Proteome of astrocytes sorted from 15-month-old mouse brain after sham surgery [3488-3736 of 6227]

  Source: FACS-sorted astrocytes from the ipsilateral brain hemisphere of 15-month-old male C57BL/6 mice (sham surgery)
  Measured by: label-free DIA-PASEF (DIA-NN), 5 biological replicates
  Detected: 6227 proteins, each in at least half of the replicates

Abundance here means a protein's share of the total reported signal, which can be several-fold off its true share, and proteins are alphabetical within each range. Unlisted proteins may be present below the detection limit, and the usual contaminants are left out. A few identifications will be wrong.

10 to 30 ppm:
gene	protein id
Abcf1	Q6P542
Acap2	Q6ZQK5
Acot9	Q9R0X4
Adi1	Q99JT9
Adnp	Q9Z103
Ado	Q6PDY2
Ago2	Q8CJG0
Agps	Q8C0I1
Agrn	M0QWP1
Aimp2	Q8R010
Akap12	Q9WTQ5
Aldh1l2	Q8K009
Aldh3b1	Q80VQ0
Anks1a	P59672
Ap3d1	O54774
Araf	P04627
Arhgap21	Q6DFV3
Arhgap5	P97393
Arhgef10	Q8C033
Arid1b	E9Q4N7
Atg4b	Q8BGE6
Atp2c1	Q80XR2
Bak1	O08734
Banp	Q8VBU8
Bmal1	Q9WTL8
Bnip1	Q6QD59
Bod1l	E9Q6J5
Brd4	Q9ESU6
Bzw2	Q91VK1
C1qa	P98086
Ca14	Q9WVT6
Card19	Q9D1I2
Cc2d1b	Q8BRN9
Ccdc91	Q9D8L5
Cdc27	A2A6Q5
Cdc40	Q9DC48
Cdk11b	P24788
Cdk5rap3	Q99LM2
Cdkn2c	Q60772
Cep83	Q9D5R3
Chm	Q9QXG2
Chordc1	Q9D1P4
Col1a1	P11087
Col1a2	Q01149
Commd8	Q9CZG3
Coq4	Q8BGB8
Coq7	P97478
Cox20	Q9D7J4
Cp	Q61147
Cpm	Q80V42
Creld1	Q91XD7
Cryl1	Q99KP3
Csnk1d	Q9DC28
Cth	Q8VCN5
Cul2	Q9D4H8
Cutc	Q9D8X1
Cyb5r1	Q9DB73
Dcaf8	Q8N7N5
Ddi2	A2ADY9
Denr	Q9CQJ6
Dhodh	O35435
Diaph1	O08808
Dip2a	Q8BWT5
Dmxl2	Q8BPN8
Dnaaf5	B9EJR8
Dnai2	A2AC93
Dnajb14	Q149L6
Dnali1	Q8BVN8
Dnase1	P49183
Drap1	Q9D6N5
Dus3l	Q91XI1
Efnb3	O35393
Elp3	Q9CZX0
Enpp2	Q9R1E6
Epm2aip1	Q8VEH5
Erlec1	Q8VEH8
Esyt2	Q3TZZ7
Etfrf1	Q91V16
Exosc9	Q9JHI7
Fads6	Q80UG1
Fam168a	Q8BGZ2
Fam185a	Q7TPD2
Fam234a	Q8C0Z1
Fam234b	Q8BYI8
Fcho2	Q3UQN2
Galnt3	P70419
Ganc	Q8BVW0
Gbp2	Q9Z0E6
Gcc1	Q9D4H2
Gdap1	O88741
Gfus	P23591
Ggh	Q9Z0L8
Glrx2	Q923X4
Gmppa	Q922H4
Gorasp1	Q91X51
Gpkow	Q56A08
Gpsm1	Q6IR34
Gtpbp4	Q99ME9
Hck	P08103
Hikeshi	Q9DD02
Hlcs	Q920N2
Ift122	Q6NWV3
Ift52	Q62559
Igfbp7	Q61581
Igsf11	P0C673
Impa2	Q91UZ5
Irf2bp2	E9Q1P8
Irgq	Q8VIM9
Itgb2	P11835
Kcnj16	Q9Z307
Kctd14	A0A0U1RNG7
Kiaa0319l	Q8K135
Kif1c	O35071
Kif21a	Q9QXL2
Lgi3	Q8K406
Lifr	P42703
Lnpep	Q8C129
Lrp4	Q8VI56
Malsu1	Q9CWV0
Man2c1	Q91W89
Map2k2	Q63932
Map2k4	P47809
Map7	O88735
Mcc	E9PWI3
Med22	Q62276
Med8	Q9D7W5
Memo1	Q91VH6
Mfn2	Q80U63
Mob2	Q8VI63
Mocs2	Q9Z224
Mpdu1	Q9R0Q9
Mrpl17	Q9D8P4
Mrpl22	Q8BU88
Mrpl57	Q9CQF8
Mrps10	Q80ZK0
Mrrf	Q9D6S7
Mthfsl	L7N466
Mtm1	Q9Z2C5
Mtmr3	Q8K296
Mttp	O08601
Nacc2	Q9DCM7
Naprt	Q8CC86
Ncbp3	Q8BZR9
Ncor2	Q9WU42
Ndc1	Q8VCB1
Ndrg4	Q8BTG7
Nek7	Q9ES74
Nelfa	Q8BG30
Nelfb	Q8C4Y3
Nelfcd	Q922L6
Nell2	Q61220
Nid2	O88322
Nmnat3	Q99JR6
Npas3	Q9QZQ0
Nrbp2	Q91V36
Nt5c1a	A3KFX0
Nudt16	Q6P3D0
Nup42	Q8CIC2
Ogfr	Q99PG2
Osbpl9	A2A8Z1
Osgep	Q8BWU5
Pbx1	P41778
Pcmtd1	P59913
Pde2a	Q922S4
Pdpr	Q7TSQ8
Pds5b	Q4VA53
Pi4ka	E9Q3L2
Pitpnm2	Q6ZPQ6
Plekha7	Q3UIL6
Plekhf1	Q3TB82
Plod1	Q9R0E2
Pm20d2	A3KG59
Pmm1	O35621
Pnkp	Q9JLV6
Pnpla8	Q8K1N1
Polr3f	Q921X6
Ppfia1	B2RXQ2
Ppm1k	Q8BXN7
Ppp2r5e	Q61151
Ppp4r3a	Q6P2K6
Prelid3a	Q8VE85
Prkag1	O54950
Prkca	P20444
Psd3	Q2PFD7
Psmd10	Q9Z2X2
Ptpn13	Q64512
Pyroxd2	Q3U4I7
Qrsl1	Q9CZN8
Rab30	Q923S9
Rabif	Q91X96
Raver1	Q9CW46
Rcc2	Q8BK67
Reps2	Q80XA6
Rgcc	Q9DBX1
Rimoc1	Q8BR90
Sap30l	Q5SQF8
Sbf1	Q6ZPE2
Sdr39u1	Q5M8N4
Sec14l1	A8Y5H7
Sec24b	Q80ZX0
Selenon	D3Z2R5
Siae	P70665
Sil1	Q9EPK6
Slc25a24	Q8BMD8
Slc27a4	Q91VE0
Slc38a10	Q5I012
Slc39a12	Q5FWH7
Spata13	Q5DU57
Spg21	Q9CQC8
Src	P05480
Srgap2	Q91Z67
Stk4	Q9JI11
Ston2	Q8BZ60
Stx17	Q9D0I4
Syt2	P46097
Taf12	Q8VE65
Tapt1	Q4VBD2
Tbc1d9b	Q5SVR0
Tbce	Q8CIV8
Tbl2	Q9R099
Tbl3	Q8C4J7
Tfip11	Q9ERA6
Tgfbrap1	Q3UR70
Thoc5	Q8BKT7
Tm7sf2	Q71KT5
Tor1a	Q9ER39
Tssc4	Q9JHE7
Ttc5	Q99LG4
Tusc3	Q8BTV1
Ube4a	E9Q735
Ubxn7	Q6P5G6
Usp47	Q8BY87
Vars2	Q3U2A8
Vps13c	Q8BX70
Vps13d	B1ART1
Vps51	Q3UVL4
Washc5	Q8C2E7
Wdr77	Q99J09
Wipi1	Q8R3E3
Wnk2	Q3UH66
Xpo7	Q9EPK7
Xpot	Q9CRT8
Xrcc6	P23475
Yars2	Q8BYL4
Yes1	Q04736
Yme1l1	O88967
Ypel5	P62700
Zhx1	P70121
Znf148	Q61624